Title: ALPG, Alkaline phosphatase, germ cell type, Homo sapiens

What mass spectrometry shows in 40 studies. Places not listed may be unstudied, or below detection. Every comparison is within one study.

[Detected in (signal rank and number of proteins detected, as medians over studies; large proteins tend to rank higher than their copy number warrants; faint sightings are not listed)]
• naive pluripotent stem cells; no. 79 of 4300 (1 study)
• LM3 cells; no. 130 of 5300 (1 study)
• maternal-fetal contact region; no. 94 of 1200 (1 study)
• embryo; no. 310 of 1200 (1 study)
• 3D intestinal model; no. 340 of 1100 (1 study)
• 3D intestinal model (Homo sapiens with Entamoeba histolytica); no. 440 of 1200 (1 study)
• placenta; no. 640 of 2500 (1 study)
• endometrial organoids; no. 560 of 1100 (1 study)
• SiHa cells; no. 760 of 1400 (1 study)
• KYSE-270 cells; no. 2400 of 8300 (1 study)
• trophectoderm-like cells; no. 2500 of 8600 (1 study)
• ovarian tumor; no. 2100 of 6400 (1 study)
• AsPC-1 cells; no. 1300 of 2500 (1 study)
• colon organoids; no. 2600 of 7500 (1 study)
• HPAC cells; no. 2300 of 4100 (2 studies, 740 to 3800)
• BeWo b30 cells; no. 2300 of 4000 (1 study)
• HPAF-II cells; no. 2700 of 4900 (1 study)
• PANC-1 cells; no. 3600 of 8200 (2 studies, 3100 to 4000)
• Caco-2 cells; no. 2700 of 4200 (2 studies, 350 to 5100)
• H441 cells; no. 3200 of 5200 (2 studies, 1800 to 4600)
• pancreatic stroma; no. 3300 of 5300 (1 study)
• D283 Med cells; no. 4900 of 9600 (1 study)
• HaCaT cells; no. 4700 of 9000 (2 studies, 4500 to 4900)
• tumor; no. 4000 of 6200 (1 study)
• Merkel cell carcinoma xenograft tumor (Homo sapiens with Mus musculus); no. 5500 of 11000 (1 study)
• LS1034 cells; no. 5200 of 7900 (1 study)
• gastric cancer cell lines; no. 5200 of 7500 (1 study)

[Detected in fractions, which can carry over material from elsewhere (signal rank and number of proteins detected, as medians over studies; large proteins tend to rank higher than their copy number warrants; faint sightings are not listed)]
• Caco-2 cells, membranes; no. 350 of 2600 (1 study)
• AsPC-1 cells, culture medium; no. 300 of 1300 (1 study)
• endometrial tumor, extracellular vesicles; no. 270 of 900 (1 study)
• LoVo cells, extracellular vesicles; no. 420 of 2000 (1 study)
• naive pluripotent stem cells, chromatin; no. 780 of 5600 (1 study)
• Caco-2 cells, extracellular vesicles; no. 500 of 1700 (1 study)

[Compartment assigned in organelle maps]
• plasma membrane; CFBE41o- cells

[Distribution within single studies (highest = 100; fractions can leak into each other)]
• HCC1937 cells 100, MDA-MB-468 cells 20, MDA-MB-231 cells 18, BT-549 cells 16, down to MDA-MB-453 cells 13
• KYSE-270 cells 100
• Caco-2 cells membranes 100

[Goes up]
• gefitinib (24 h) vs untreated, both with control siRNA, in human A431 epidermoid carcinoma cells: 2.2x (n=3)
• gefitinib (48 h) vs untreated, both with control siRNA, in human A431 epidermoid carcinoma cells: 3.8x (n=3)
• gefitinib (24 h) vs untreated, both with BCL6 siRNA, in human A431 epidermoid carcinoma cells: 2.4x (n=3)
• gefitinib (48 h) vs untreated, both with BCL6 siRNA, in human A431 epidermoid carcinoma cells: 3.1x (n=3)
• DNMT3L knockout vs wild type, in chromatin-enriched fraction of human H9 naive pluripotent stem cells: 1.7x (n=3)
• RMC-7977 (168 h) vs DMSO, in human PANC-1 pancreatic cancer cells: 11x (n=3)
• 5 uM brequinar (7 days) vs DMSO, in human PaTu-8902 pancreatic cancer cells: 3.1x (n=3)
• 2% DMSO vs N2B27 medium without DMSO, in human naive pluripotent stem cells differentiated in 2D culture toward trophectoderm: 4x

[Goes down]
• CD44 siRNA knockdown vs control, in human MDA-MB-468 breast cancer cells: 1.3x (n=3)
• SW620 vs SW480 cells, in human SW620 colorectal adenocarcinoma cells vs human SW480 colorectal adenocarcinoma cells: 1.4x (n=3)